== Macaca fascicularis Dynamin 1 like (DNM1L) ==

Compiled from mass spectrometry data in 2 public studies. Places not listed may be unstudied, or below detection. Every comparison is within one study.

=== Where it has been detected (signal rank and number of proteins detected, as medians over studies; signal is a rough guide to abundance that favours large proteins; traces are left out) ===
cerebral cortex — rank 1700 of 5300 (1 study)
spinal cord — rank 3200 of 5200 (1 study)

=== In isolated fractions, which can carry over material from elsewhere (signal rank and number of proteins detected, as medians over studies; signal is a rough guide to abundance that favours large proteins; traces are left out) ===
cerebral cortex, synaptosomes — rank 340 of 7900 (1 study)